Rhodotorula toruloides RHTO_03853 (Acyl-CoA-binding protein, ACBP) [M7WQ96]

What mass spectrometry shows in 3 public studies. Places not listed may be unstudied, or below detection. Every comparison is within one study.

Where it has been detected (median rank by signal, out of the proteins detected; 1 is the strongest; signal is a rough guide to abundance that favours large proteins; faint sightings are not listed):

  cultured cells [#1200 of 2800 (3 studies, 170 to 1400)]

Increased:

  xylose vs glucose as sole carbon source — Rhodotorula toruloides CBS 14 cells grown in batch bioreactor cultures under nitrogen limitation — 13× (n=3)
  120 h stationary phase vs 48 h exponential phase — Rhodotorula toruloides cells grown on xylose in batch bioreactors — 2.6× (n=3)
  168 h late stationary phase vs 48 h exponential phase — Rhodotorula toruloides cells grown on xylose in batch bioreactors — 2.5× (n=3)